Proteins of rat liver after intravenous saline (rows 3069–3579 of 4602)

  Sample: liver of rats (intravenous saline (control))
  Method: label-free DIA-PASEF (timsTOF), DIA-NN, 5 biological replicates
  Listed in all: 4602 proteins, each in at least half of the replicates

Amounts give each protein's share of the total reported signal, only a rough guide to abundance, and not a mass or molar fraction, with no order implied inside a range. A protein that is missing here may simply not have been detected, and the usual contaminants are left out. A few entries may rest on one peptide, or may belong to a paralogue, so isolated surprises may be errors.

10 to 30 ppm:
symbol	protein
Aacs	Acetoacetyl-CoA synthetase
Abcf3	ATP-binding cassette sub-family F member 3
Abhd12	Lysophosphatidylserine lipase ABHD12
Abhd15	
Abraxas2	
Acot7	Cytosolic acyl coenzyme A thioester hydrolase
Acsm2	Acyl-coenzyme A synthetase ACSM2, mitochondrial
Adam10	Disintegrin and metalloproteinase domain-containing protein 10
Adar	Double-stranded RNA-specific adenosine deaminase
Adgrl2	Adhesion G protein-coupled receptor L2
Adtrp	Androgen-dependent TFPI-regulating protein
Ahcyl1	S-adenosylhomocysteine hydrolase-like protein 1
Aimp2	Aminoacyl tRNA synthase complex-interacting multifunctional protein 2
Alg11	
Alg14	UDP-N-acetylglucosamine transferase subunit ALG14
Alg2	
Amy1a	
Angptl6	
Ankrd28	
Ankrd44	
Anks1a	
Anp32e	Acidic leucine-rich nuclear phosphoprotein 32 family member E
Ap1ar	
Aplp2	Amyloid beta precursor like protein 2
Arhgap17	Rho GTPase-activating protein 17
Arhgap18	
Arhgef10l	
Arhgef18	
Arih2	
Arl2	ADP-ribosylation factor-like protein 2
Arpp19	cAMP-regulated phosphoprotein 19
Arrb1	Beta-arrestin-1
Ascc1	
Atad2b	
Ate1	
Atg16l1	
Atg7	Ubiquitin-like modifier-activating enzyme ATG7
Atp7b	Copper-transporting ATPase 2
Atpaf1	
Babam1	BRISC and BRCA1-A complex member 1
Bag1	BAG family molecular chaperone regulator 1
Bag5	BAG family molecular chaperone regulator 5
Baiap2l1	BAR/IMD domain-containing adapter protein 2-like 1
Baz1b	
Bgn	Biglycan
Bin1	Myc box-dependent-interacting protein 1
Bin2	Bridging integrator 2
Bloc1s1	Biogenesis of lysosome-related organelles complex 1 subunit 1
Bloc1s5	Biogenesis of lysosome-related organelles complex 1 subunit 5
Bnip1	Vesicle transport protein SEC20
Bri3	Membrane protein BRI3
Bud31	Protein BUD31 homolog
C1galt1	Glycoprotein-N-acetylgalactosamine 3-beta-galactosyltransferase 1
C2	
C2cd2	
C4b	
C7	
Ca5a	Carbonic anhydrase 5A, mitochondrial
Ca8	Carbonic anhydrase-related protein
Cab39	
Camk1	Calcium/calmodulin-dependent protein kinase type 1
Casp4	
Cbr1	Carbonyl reductase [NADPH] 1
Ccdc6	
Ccny	
Cd74	H-2 class II histocompatibility antigen gamma chain
Cd9	CD9 antigen
Cdc123	Translation initiation factor eIF2 assembly protein
Cdc37l1	Hsp90 co-chaperone Cdc37-like 1
Cdc40	
Cdc42bpa	Serine/threonine-protein kinase MRCK alpha
Cdk18	Cyclin-dependent kinase 18
Cdk5	Cyclin-dependent kinase 5
Cdkn2c	
Cep192	
Ces2c	Acylcarnitine hydrolase
Cfhr2	
Chkb	Choline/ethanolamine kinase
Chmp1a	
Chmp4b	
Cirbp	Cold-inducible RNA-binding protein
Clec3b	
Clns1a	Methylosome subunit pICln
Coa7	
Cog3	
Cog6	Conserved oligomeric Golgi complex subunit 6
Cog7	Conserved oligomeric Golgi complex subunit 7
Cog8	
Col6a1	
Commd10	
Cox7b	Cytochrome c oxidase subunit 7B, mitochondrial
Cpsf2	
Cstf2	
Ctsf	
Ctss	Cathepsin S
Daglb	Diacylglycerol lipase-beta
Dcaf7	
Dcun1d1	
Ddx23	
Ddx42	
Dek	Protein DEK
Dennd10	
Dennd4c	
Dennd5b	
Deptor	
Dhrs11	
Dhx29	
Dhx30	ATP-dependent RNA helicase DHX30
Dhx36	ATP-dependent DNA/RNA helicase DHX36
Dnajb2	
Dnajb4	
Dnajc1	
Dnajc12	DnaJ homolog subfamily C member 12
Dnajc22	DnaJ homolog subfamily C member 22
Dnajc8	DnaJ homolog subfamily C member 8
Dpagt1	
Dpm3	
Dync1li2	Cytoplasmic dynein 1 light intermediate chain 2
Dytn	
Ears2	
Edc4	Enhancer of mRNA-decapping protein 4
Edem3	
Eef2k	Eukaryotic elongation factor 2 kinase
Ehbp1l1	
Eif4ebp2	
Eipr1	EARP and GARP complex-interacting protein 1
Elob	Elongin-B
Elp3	
ENSRNOG00000010107	
ENSRNOG00000018801	
ENSRNOG00000038832	
ENSRNOG00000048704	
ENSRNOG00000056128	
Erbin	
Etl4	
Exoc3	Exocyst complex component 3
Exoc7	Exocyst complex component 7
Exosc3	
Exosc9	Exosome complex component RRP45
Fabp4	Fatty acid-binding protein, adipocyte
Fadd	
Fam107b	Protein FAM107B
Fam49a	
Fam8a1	
Fam91a1	
Fars2	Phenylalanine--tRNA ligase, mitochondrial
Fbxo3	F-box only protein 3
Fez2	Fasciculation and elongation protein zeta-2
Fgd5	
Fgl1	Fibrinogen-like protein 1
Fhl2	Four and a half LIM domains protein 2
Fig4	
Fmo4	Dimethylaniline monooxygenase [N-oxide-forming] 4
Fmr1	Fragile X messenger ribonucleoprotein 1
Fn3k	
Fndc3a	
Frk	Tyrosine-protein kinase FRK
Fto	Alpha-ketoglutarate-dependent dioxygenase FTO
Fxn	Frataxin, mitochondrial
Gabarapl1	Gamma-aminobutyric acid receptor-associated protein-like 1
Galns	N-acetylgalactosamine-6-sulfatase
Ganc	
Gapvd1	
Gbp6	
Gde1	Glycerophosphodiester phosphodiesterase 1
Gemin5	
Gfm2	Ribosome-releasing factor 2, mitochondrial
Gigyf2	
Gimap4	GTPase IMAP family member 4
Glrx2	Glutaredoxin-2, mitochondrial
Gnaq	Guanine nucleotide-binding protein G(q) subunit alpha
Gnb4	Guanine nucleotide-binding protein subunit beta-4
Golga2	Golgin subfamily A member 2
Golga4	Golgin subfamily A member 4
Golph3	Golgi phosphoprotein 3
Gopc	
Gorasp2	Golgi reassembly-stacking protein 2
Gpat4	
Gpr89b	
Gprin3	
Gtf2f1	General transcription factor IIF subunit 1
Gtpbp1	GTP-binding protein 1
Gtpbp3	5-taurinomethyluridine-[tRNA] synthase subunit GTPB3, mitochondrial
Guk1	
Hacd3	
Hccs	
Hdac3	Histone deacetylase 3
Heca	
Hectd1	
Hgfac	
Hist1h1c	
Hnf4a	Hepatocyte nuclear factor 4-alpha
Hnrnpdl	Heterogeneous nuclear ribonucleoprotein D-like
Hnrnph3	
Hp1bp3	Heterochromatin protein 1-binding protein 3
Hs1bp3	
Hspa12b	
Hspa1l	Heat shock 70 kDa protein 1-like
Hspbp1	Hsp70-binding protein 1
Ifi47	
Ifit3	
Igfbp7	
Il6st	Interleukin-6 receptor subunit beta
Insr	Insulin receptor
Ipo4	
Irs1	Insulin receptor substrate 1
Ist1	IST1 homolog
Itga6	
Itga9	
Itgb2	
Itsn1	Intersectin-1
Jchain	
Khnyn	
Kif1c	Kinesin-like protein KIF1C
Klkb1	Plasma kallikrein
Kpna4	
Lamb2	Laminin subunit beta-2
Lamc1	
Lancl2	
Larp7	La-related protein 7
Lgals2	Galectin-2
Lipa	Lysosomal acid lipase/cholesteryl ester hydrolase
LOC100361907	
LOC102556148	
LOC103694869	
LOC360919	Similar to alpha-fetoprotein, isoform CRA_a
Lrrc57	Leucine-rich repeat-containing protein 57
Lrrfip1	Leucine-rich repeat flightless-interacting protein 1
Lsm7	
Lzic	Protein LZIC
Map1	T-kininogen 1
Map1s	Microtubule-associated protein 1S
Mapkapk5	
Marcks	Myristoylated alanine-rich C-kinase substrate
Mblac2	
Mcpt2	Mast cell protease 2
Mgam	
Micu1	Calcium uptake protein 1, mitochondrial
Mios	
Mkrn2	
Mlx	
Mms19	
Mpdz	Multiple PDZ domain protein
Mpi	Mannose-6-phosphate isomerase
Mrpl18	
Mrpl19	
Mrpl28	
Mrpl3	Large ribosomal subunit protein uL3m
Mrpl33	
Mrpl38	Large ribosomal subunit protein mL38
Mrpl49	
Mrps30	
Mrps31	Small ribosomal subunit protein mS31
Mtif3	
Mtnd3	
Mtss1	
Mug2	Murinoglobulin-2
Mvb12a	Multivesicular body subunit 12A
Mycbp	
Myo1c	Unconventional myosin-Ic
Myo6	
Myorg	
Naa10	
Nasp	Nuclear autoantigenic sperm protein
Ndrg3	Protein NDRG3
Ndst1	Bifunctional heparan sulfate N-deacetylase/N-sulfotransferase 1
Ndufaf6	NADH dehydrogenase (ubiquinone) complex I, assembly factor 6
Ndufaf7	Protein arginine methyltransferase NDUFAF7, mitochondrial
Nek1	
Nenf	Neudesin
Nfia	Nuclear factor 1 A-type
Nfkb2	
Niban2	Protein Niban 2
Nisch	Nischarin
Nop16	Nucleolar protein 16
Nop56	
Nucks1	Nuclear ubiquitous casein and cyclin-dependent kinase substrate 1
Nudt1	Oxidized purine nucleoside triphosphate hydrolase
Nudt12	
Numa1	
Nup50	Nuclear pore complex protein Nup50
Nup54	Nuclear pore complex protein Nup54
Osbpl1a	Oxysterol-binding protein-related protein 1
Osbpl9	
Osgep	tRNA N6-adenosine threonylcarbamoyltransferase
Otub2	
Otulin	
Oxct1	Succinyl-CoA:3-ketoacid coenzyme A transferase 1, mitochondrial
P2rx4	P2X purinoceptor 4
P4ha1	Prolyl 4-hydroxylase subunit alpha-1
Pabpc4l	
Paf1	RNA polymerase II-associated factor 1 homolog
Pafah1b3	Platelet-activating factor acetylhydrolase IB subunit alpha1
Palm2	
Pam16	
Pank1	
Paox	
Parp12	
Pars2	Probable proline--tRNA ligase, mitochondrial
Patj	InaD-like protein
Pctp	Phosphatidylcholine transfer protein
Pdp1	[Pyruvate dehydrogenase [acetyl-transferring]]-phosphatase 1, mitochondrial
Pecam1	Platelet endothelial cell adhesion molecule
Pef1	Peflin
Pex10	
Pfkm	ATP-dependent 6-phosphofructokinase, muscle type
Phf11	PHD finger protein 11
Phldb1	Pleckstrin homology-like domain family B member 1
Pid1	
Pigk	
Pih1d1	PIH1 domain-containing protein 1
Pip4k2b	Phosphatidylinositol 5-phosphate 4-kinase type-2 beta
Pip4k2c	Phosphatidylinositol 5-phosphate 4-kinase type-2 gamma
Pip4p1	Type 1 phosphatidylinositol 4,5-bisphosphate 4-phosphatase
Pitpnm1	Membrane-associated phosphatidylinositol transfer protein 1
Pkig	
Plbd2	Putative phospholipase B-like 2
Plcg1	1-phosphatidylinositol 4,5-bisphosphate phosphodiesterase gamma-1
Plekho2	
Poldip3	
Polr2b	
Ppcdc	
Ppig	Peptidyl-prolyl cis-trans isomerase G
Ppil1	
Ppil4	
Ppp1r11	E3 ubiquitin-protein ligase PPP1R11
Ppp1r12c	
Ppp2r2a	Serine/threonine-protein phosphatase 2A 55 kDa regulatory subunit B alpha isoform
Ppp3cb	Serine/threonine-protein phosphatase 2B catalytic subunit beta isoform
Ppp4r1	Serine/threonine-protein phosphatase 4 regulatory subunit 1
Ppp4r2	
Ppp6r1	
Praf2	
Prcc	
Prelp	Prolargin
Prkcb	Protein kinase C beta type
Prkra	Interferon-inducible double-stranded RNA-dependent protein kinase activator A
Proc	Vitamin K-dependent protein C
Ptbp3	Polypyrimidine tract-binding protein 3
Ptpn12	
Ptpn9	Tyrosine-protein phosphatase non-receptor type 9
Ptprj	
Pttg1ip	Pituitary tumor-transforming gene 1 protein-interacting protein
Puf60	Poly(U)-binding-splicing factor PUF60
Pum1	
Pum2	
Pxdc1	PX domain-containing protein 1
Pygm	Glycogen phosphorylase, muscle form
Rab27a	Ras-related protein Rab-27A
Rab31	Ras-related protein Rab-31
Rab3gap1	Rab3 GTPase-activating protein catalytic subunit
Rab3gap2	Rab3 GTPase-activating protein non-catalytic subunit
Rab43	Ras-related protein Rab-43
Rabgef1	
Rabggtb	Geranylgeranyl transferase type-2 subunit beta
Rac2	
Rad23a	
Raly	
Ranbp10	
Rap1gds1	
Rap2b	Ras-related protein Rap-2b
Rarres2	
Rbck1	RanBP-type and C3HC4-type zinc finger-containing protein 1
Rbm10	RNA-binding protein 10
Rbm15	
Rcc2	
Rcn1	
Rdh14	
Rela	Transcription factor p65
RGD1310127	Similar to cDNA sequence BC017158, isoform CRA_a
RGD1566265	
RGD:1304982	
Rhot2	Mitochondrial Rho GTPase 2
Riok3	
Rmdn1	Regulator of microtubule dynamics protein 1
Rmnd5a	
Rnf139	
Rnf14	
Rnf149	
Rnf7	
Rnmt	mRNA cap guanine-N(7) methyltransferase
Ro60	
Rpap1	RNA polymerase II-associated protein 1
Rpap3	RNA polymerase II-associated protein 3
Rpl14	Large ribosomal subunit protein eL14
Rpl34	Large ribosomal subunit protein eL34
Rps6kb1	Ribosomal protein S6 kinase beta-1
Rraga	Ras-related GTP-binding protein A
Rras	Ras-related protein R-Ras
RT1-Da	
Rtca	
S100a10	Protein S100-A10
Safb2	
Sbf1	
Scaf8	SR-related and CTD-associated factor 8
Sdc2	Syndecan-2
Sdc4	Syndecan-4
Sdr39u1	
Sh3gl1	Endophilin-A2
Shank3	SH3 and multiple ankyrin repeat domains protein 3
Sidt2	SID1 transmembrane family member 2
Slc10a1	Hepatic sodium/bile acid cotransporter
Slc16a4	
Slc23a1	Solute carrier family 23 member 1
Slc25a16	Solute carrier family 25 member 16
Slc25a23	
Slc25a24	
Slc2a9	
Slc7a2	Cationic amino acid transporter 2
Sltm	
Smpd2	Sphingomyelin phosphodiesterase 2
Snrpa	
Snrpb2	
Sntb2	
Snx4	
Spg7	Mitochondrial inner membrane m-AAA protease component paraplegin
Spint2	
Spryd7	SPRY domain-containing protein 7
Srgap2	SLIT-ROBO Rho GTPase-activating protein 2
Ssb	Lupus La protein homolog
Ssr2	
Ssrp1	FACT complex subunit SSRP1
Ssu72	RNA polymerase II subunit A C-terminal domain phosphatase SSU72
St3gal1	
St3gal6	Type 2 lactosamine alpha-2,3-sialyltransferase
Stab1	
Stom	
Stx17	Syntaxin-17
Stx6	Syntaxin-6
Stx7	Syntaxin-7
Stxbp1	Syntaxin-binding protein 1
Sub1	Activated RNA polymerase II transcriptional coactivator p15
Sun2	
Supv3l1	ATP-dependent RNA helicase SUPV3L1, mitochondrial
Taok1	Serine/threonine-protein kinase TAO1
Tapt1	
Tbc1d13	
Tbc1d9b	
Tbcc	
Tbcd	
Tbck	
Tcn2	Transcobalamin-2
Thbs1	
Timm10b	Mitochondrial import inner membrane translocase subunit Tim10 B
Tk2	
Tm6sf2	Transmembrane 6 superfamily member 2
Tm9sf1	Transmembrane 9 superfamily member 1
Tmc5	Transmembrane channel-like protein 5
Tmed2	Transmembrane emp24 domain-containing protein 2
Tmem120a	Transmembrane protein 120A
Tmem30a	Cell cycle control protein 50A
Tmem87a	
Tmtc3	
Tmub1	Transmembrane and ubiquitin-like domain-containing protein 1
Tomm6	
Tor2a	
Trabd	
Trappc2l	Trafficking protein particle complex subunit 2-like protein
Trim23	E3 ubiquitin-protein ligase TRIM23
Tsc22d1	TSC22 domain family protein 1
Tspan7	
Ttc13	
Ttc39b	Tetratricopeptide repeat protein 39B
Ttc39c	Tetratricopeptide repeat protein 39C
Ttgn1	Trans-Golgi network integral membrane protein TGN38
Tubgcp2	
Twf2	
Txlng	
Uba7	
Ubac1	Ubiquitin-associated domain-containing protein 1
Ube2a	
Ube2f	NEDD8-conjugating enzyme UBE2F
Ube2l6	Ubiquitin/ISG15-conjugating enzyme E2 L6
Ube2r2	
Ubfd1	
Ubl5	
Ubqln4	
Ubtf	Nucleolar transcription factor 1
Ufsp2	Ufm1-specific protease 2
Uqcc3	Ubiquinol-cytochrome-c reductase complex assembly factor 3
Usp7	Ubiquitin carboxyl-terminal hydrolase 7
Vars2	Valine--tRNA ligase, mitochondrial
Vasn	
Vmp1	Vacuole membrane protein 1
Vps13a	
Vps13d	
Vps16	
Vps18	
Vps26c	
Vps45	Vacuolar protein sorting-associated protein 45
Vsig4	
Vti1b	Vesicle transport through interaction with t-SNAREs homolog 1B
Wars	
Wasf2	
Wasl	Actin nucleation-promoting factor WASL
Wdr13	
Wdr18	WD repeat-containing protein 18
Wdr45	WD repeat domain phosphoinositide-interacting protein 4
Wdr45b	
Wdr81	WD repeat-containing protein 81
Wdr82	
Wipf1	WAS/WASL-interacting protein family member 1
Wwp1	
Xab2	Pre-mRNA-splicing factor SYF1
Yipf4	Protein YIPF4
Zc3h18	Zinc finger CCCH domain-containing protein 18
Zfand1	
Zfr	Zinc finger RNA-binding protein
Zhx3	Zinc fingers and homeoboxes protein 3
Zmat2	
Znf22	Zinc finger protein 22